**Homo sapiens FBRSL1 – Fibrosin-1-like protein**

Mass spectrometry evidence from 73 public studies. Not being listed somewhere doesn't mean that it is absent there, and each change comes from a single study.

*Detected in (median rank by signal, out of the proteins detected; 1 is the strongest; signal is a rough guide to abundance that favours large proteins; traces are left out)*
- HaCaT cells — #2900 of 8400 (1 study)
- EBC-1 cells — #3000 of 7100 (1 study)
- H441 cells — #3100 of 7600 (3 studies, 130 to 5400)
- HT-29 cells — #3900 of 9100 (3 studies, 2300 to 5600)
- induced pluripotent stem cells — #4000 of 7500 (2 studies, 3800 to 4300)
- D283 Med cells — #4600 of 9600 (1 study)
- A2780 cells — #4000 of 7300 (1 study)
- BT-474 cells — #4300 of 8000 (2 studies, 4200 to 4400)
- Huh7 cells — #4100 of 6900 (2 studies, 2000 to 6100)
- A549 cells (Homo sapiens with Simian adenovirus Y25 with Severe acute respiratory syndrome coronavirus 2) — #3900 of 6400 (1 study)
- HEK293T cells — #4600 of 8500 (6 studies, 3200 to 6400)
- embryoid bodies — #4300 of 7200 (1 study)
- RKO cells — #4400 of 7100 (2 studies, 4300 to 4500)
- Jurkat cells — #4700 of 8100 (4 studies, 4500 to 5800)
- HCT116 cells — #4900 of 8800 (2 studies, 4400 to 5400)
- 1321N1 cells — #5500 of 11000 (1 study)
- T-ALL cells — #4600 of 7500 (1 study)
- PC-3 cells — #4600 of 7500 (1 study)
- MCF7 cells — #5000 of 8600 (2 studies, 4900 to 5000)
- foreskin fibroblasts — #4600 of 7200 (1 study)
- HEK293 cells — #5100 of 8700 (5 studies, 2300 to 6900)
- colorectal cancer organoids — #4400 of 6400 (1 study)
- SEM cells — #5000 of 8100 (1 study)
- colon organoids — #4900 of 7500 (1 study)
- VCaP cells — #4900 of 7100 (1 study)
- LNCaP cells — #5500 of 8800 (1 study)
- prostate cancer cells — #5800 of 9600 (1 study)
- NCI-H660 cells — #6300 of 9500 (1 study)
- LS180 cells — #6900 of 11000 (1 study)
- SK-MEL-28 cells — #7500 of 11000 (1 study)

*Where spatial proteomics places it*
- nucleus — NCI-H1568 cells, NCI-H1975 cells, NCI-H2009 cells

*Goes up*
- human BT474 breast cancer cells; 20 µM E2 vs untreated: 1.5× (n=4)
- human KM-12 colorectal cancer cells; 100 nM CG-428 (2 h) vs DMSO: 1.5× (n=3)
- early-stage non-small cell lung cancer tumours; large cell neuroendocrine carcinoma vs adenocarcinoma: 1.5× (n=10)
- human PaTu-8902 pancreatic cancer cells; 500 nM brequinar (7 days) vs DMSO: 1.6× (n=3)
- human PaTu-8902 pancreatic cancer cells; 5 uM brequinar (7 days) vs DMSO: 2× (n=3)
- human SK-N-BE2 neuroblastoma cells expressing Cas9; MPP8 knockout vs non-targeting control: quantified only in MPP8 knockout (n=3)

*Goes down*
- cultured human cells; covalent PIN1 inhibitor CL41 vs DMSO: 1.5× (n=2)
- cultured human cells; covalent PIN1 inhibitor CL71 vs DMSO: 1.3× (n=2)
- embryoid bodies differentiated from human hi12 iPSCs vs human hi12 induced pluripotent stem cells; embryoid bodies vs iPSCs: 1.3× (n=3)
- human HCC827 lung adenocarcinoma cells; gefitinib-resistant HCC827/GR vs parental HCC827: quantified only in HCC827 parental (n=3)
- human HCT116 cells with auxin-inducible degron-tagged UPF1; auxin-induced UPF1 depletion (24 h) vs DMSO: 1.5× (n=4)
- human HEK cells with inducible His-tagged SPG7; doxycycline-induced SPG7 E409Q vs uninduced (DMSO): 1.8× (n=5)
- human HEK293T cells; chronic heat stress 39 °C for 1 day vs 37 °C, Hsp90α knockout: 1.7× (n=3)
- human HEK293T cells; chronic heat stress 39 °C for 4 days vs 37 °C, Hsp90α knockout: 1.8× (n=3)
- human HEK293T cells; chronic heat stress 39 °C for 4 days vs 37 °C, Hsp90β knockout: 1.6× (n=3)
- human HEK293T cells; miR-34a vs negative control siRNA: 1.3× (n=5)
- human HEK293T cells; abasic-modified miR-34a vs negative control siRNA: 1.3× (n=5)
- human Hep3B hepatoma cells with endogenous PNPLA3 (HiBiT-tagged); PNPLA3-I148M vs wild-type PNPLA3: 1.8× (n=8)
- human HL-60 acute myeloid leukemia cells; venetoclax-azacitidine resistant subline vs parental: 2.6× (n=4)
- proliferative early-passage human IMR90 lung fibroblasts; serum starvation (0.01% FBS, 1 day) vs complete medium: 1.9× (n=3)
- human hiPSC-derived Ngn2-induced neurons vs human hiPSCs; Ngn2-induced neurons (18 days) vs hiPSCs: 9× (n=2)
- H9 human embryonic stem cells differentiating into induced neurons by NGN2 induction; day 1 vs day 0 of neuronal differentiation: 1.3× (n=2)
- H9 human embryonic stem cells differentiating into induced neurons by NGN2 induction; day 2 vs day 0 of neuronal differentiation: 1.6× (n=2)
- H9 human embryonic stem cells differentiating into induced neurons by NGN2 induction; day 4 vs day 0 of neuronal differentiation: 1.6× (n=2)
- H9 human embryonic stem cells differentiating into induced neurons by NGN2 induction; day 6 vs day 0 of neuronal differentiation: 1.4× (n=2)
- human KOLF2.1J iPSCs differentiated into neurons in culture; day 7 of neuronal differentiation vs undifferentiated iPSCs: 2.6× (n=5)
- human KOLF2.1J iPSCs differentiated into neurons in culture; day 14 of neuronal differentiation vs undifferentiated iPSCs: 2.7× (n=5)
- human Ff-I01 iPSCs differentiated into hepatocyte-like cells in 2D culture; day 13 of differentiation vs day 0 iPSCs: 3.1× (n=3)
- human Ff-I01 iPSCs differentiated into hepatocyte-like cells in 2D culture; day 21 of differentiation vs day 0 iPSCs: 3.8× (n=3)
- human LNCaP cells grown in charcoal-stripped serum medium; 10 nM R1881 vs ethanol vehicle: 1.9× (n=3)
- human LNCaP cells; compound T (48 h) vs DMSO: quantified only in LNCaP DMSO (n=3)
- human MCF7 breast cancer cells; STARD7 shRNA knockdown vs control shRNA: quantified only in control (n=3)
- human NCI-H660 cells; compound T (48 h) vs DMSO: 1.5× (n=3)
- human SEM B-cell acute lymphoblastic leukemia cells carrying an auxin-inducible degron on CTCF; CTCF degradation by IAA (48 h) vs untreated: 1.3× (n=3)
- human SW1222 colorectal cancer cells; hypoxia vs normoxia, both at pH 6.4: 2.5× (n=3)
- human VCaP prostate cancer cells after 2 days in hormone-deprived medium; 1 nM R1881 for 14 h vs DMSO: 1.9× (n=3)
- human VL-17A cells (HepG2 derivative overexpressing alcohol dehydrogenase and CYP2E1); 100 mM ethanol for 48 h vs untreated: 1.8× (n=5)

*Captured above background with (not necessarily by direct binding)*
- anti-HA pull-downs from human cultured cells arrested in mitosis with nocodazole and treated with BI-2536; PLK1-3HA pull-down vs control pull-down: quantified only in PLK1-3HA (n=6)
- anti-RING1B pull-downs from human fibroblasts vs anti-IgG pull-downs from human fibroblasts; RING1B pull-down vs IgG control, cycling cells: quantified only in Cycling RING1B (n=3)
- anti-RING1B pull-downs from human fibroblasts vs anti-IgG pull-downs from human fibroblasts; RING1B pull-down vs IgG control, quiescent cells: quantified only in Quiescent RING1B (n=3)
- streptavidin pull-downs of biotinylated proteins from human HEK293 (Flp-In T-REx) cells expressing PSMA4-miniTurbo vs streptavidin pull-downs of biotinylated proteins from human HEK293 (Flp-In T-REx) cells expressing miniTurbo alone; PSMA4-miniTurbo pull-down vs miniTurbo-only control pull-down, both untreated: 2.6× (n=4)
- streptavidin pull-downs of biotinylated proteins from human HEK293T cells; N-terminal BirA-PAX3-FOXO1 proximity labelling vs BirA alone: quantified only in N-BirA PAX3-FOXO1 (n=4)
- streptavidin pull-downs of biotinylated proteins from human HEK293T cells; C-terminal BirA-PAX3-FOXO1 proximity labelling vs BirA alone: quantified only in C-BirA PAX3-FOXO1 (n=4)
- anti-GFP pull-downs from human HEK293T cells transiently expressing GFP-fusion proteins; GFP-TRIB3 N-terminal deletion pull-down vs GFP alone: 8.8× (n=3)
- anti-GFP pull-downs from human HEK293T cells transiently expressing GFP-fusion proteins; GFP-TRIB3 C-terminal deletion pull-down vs GFP alone: 8.6× (n=3)
- streptavidin pull-downs of biotinylated proteins from human HEK293T cells expressing BioID-Myc constructs; BioID-Myc-EYA4 pull-down vs BioID-Myc alone: 38× (n=4)
- streptavidin pull-downs of biotinylated proteins from human HEK-293T cells transduced with lentiviral constructs; TurboID::SQSTM1 pull-down vs TurboID alone: 5× (n=4)
- streptavidin pull-downs of biotinylated proteins from human HEK293 T-REx cells expressing miniTurboID-V5; PRICKLE2 miniTurboID vs miniTurboID alone: 4.9× (n=5)
- streptavidin pull-downs of biotinylated proteins from human HEK293 T-REx cells expressing miniTurboID-V5; PRICKLE3 miniTurboID vs miniTurboID alone: 4.3× (n=5)
- neutravidin pull-downs of biotinylated proteins from human NB4 cells expressing BirA ligase; C/EBPα p42-BirA vs BirA alone: 8.2× (n=8)
- neutravidin pull-downs of biotinylated proteins from human NB4 cells expressing BirA ligase; C/EBPα p30-BirA vs BirA alone: 5.8× (n=4)
- streptavidin pull-downs from human U2OS cells expressing myc-BirA* constructs; myc-BirA*-TLE1 proximity labelling vs myc-BirA* alone: quantified only in TLE1 bait (n=2)
- streptavidin pull-downs from human U2OS cells expressing myc-BirA* constructs; myc-BirA*-TLE3 proximity labelling vs myc-BirA* alone: quantified only in TLE3 bait (n=2)

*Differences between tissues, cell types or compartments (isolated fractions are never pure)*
- Homo sapiens; ductal organoids vs exocrine tissue: quantified only in Exocrine tissue (n=2)

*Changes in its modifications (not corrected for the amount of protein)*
- S1034 phosphorylation (Q9HCM7): human 5637 bladder cancer cells; hypoxia and glucose deprivation vs normoxia and glucose-replete: 2.2× lower (n=3)
- S1034 phosphorylation (Q9HCM7): human BL-2 Burkitt lymphoma cells; 30 min anti-IgM stimulation vs unstimulated, both with DMSO solvent: 1.5× lower (n=2)
- S141 phosphorylation (Q9HCM7): human cardiac myocytes (HCM) in culture; 10% serum (10 min) vs untreated: 1.5× lower (n=4)
- S266 phosphorylation (Q9HCM7): human cardiac myocytes (HCM) in culture; 10% serum (10 min) vs untreated: 2.7× lower (n=4)
- S487 phosphorylation (Q9HCM7): human BT-474 cells; 10% serum (10 min) vs untreated: 4.4× higher (n=4)
- S487 phosphorylation (Q9HCM7): human D425 medulloblastoma cells; bFGF (50 ng/ml, 5 min) vs PBS, both with DMSO pretreatment: 2.2× higher (n=3)
- S487 phosphorylation (Q9HCM7): human D425 medulloblastoma cells; bFGF (50 ng/ml, 5 min) vs PBS, both with Prostetin pretreatment: 2.2× higher (n=3)
- S487 phosphorylation (Q9HCM7): human ML-1 cells; 10% serum (10 min) vs untreated: 12× higher (n=4)
- S728 phosphorylation (Q9HCM7): human BT-474 cells; 10% serum (10 min) vs untreated: 2.1× higher (n=4)
- S728 phosphorylation (Q9HCM7): human DLD-1 cells; 10% serum (10 min) vs untreated: 7.3× higher (n=4)
- S790 phosphorylation (Q9HCM7): human cardiac myocytes (HCM) in culture; 10% serum (10 min) vs untreated: 1.7× lower (n=4)
- S790 phosphorylation (Q9HCM7): human HCT116 cells; Salmonella infection (30 min) vs uninfected: 2× lower (n=3)
- S790 phosphorylation (Q9HCM7): human ML-1 cells; 10% serum (10 min) vs untreated: 1.9× lower (n=4)
- S830 phosphorylation (Q9HCM7): human Jurkat T cells; activation for 15 min vs unstimulated: 44× lower (n=3)
- S844 phosphorylation (Q9HCM7): human PANC-1 pancreatic carcinoma cells; vvDD-IL2 vaccinia virus infection vs mock: 1.7× lower (n=4)
- S937 phosphorylation (Q9HCM7): human 5637 bladder cancer cells; hypoxia and glucose deprivation vs normoxia and glucose-replete: quantified only in 5637 normoxia (n=3)
- S937 phosphorylation (Q9HCM7): human NCI-H358 lung cancer cells; MRTX1257 (72 h) vs DMSO: 1.4× higher (n=4)
- S937 phosphorylation (Q9HCM7): human SW837 colorectal cancer cells; MRTX1257 (24 h) vs DMSO: 1.4× lower (n=4)
- T1010 phosphorylation (Q9HCM7): human 5637 bladder cancer cells; hypoxia and glucose deprivation vs normoxia and glucose-replete: quantified only in 5637 normoxia (n=3)
- T298 phosphorylation (Q9HCM7): human BT-474 cells; 10% serum (10 min) vs untreated: 3.3× lower (n=4)
- T989 phosphorylation (Q9HCM7): human SU-DHL-4 cells; additional 10% serum (10 min) vs untreated: 43× lower (n=4)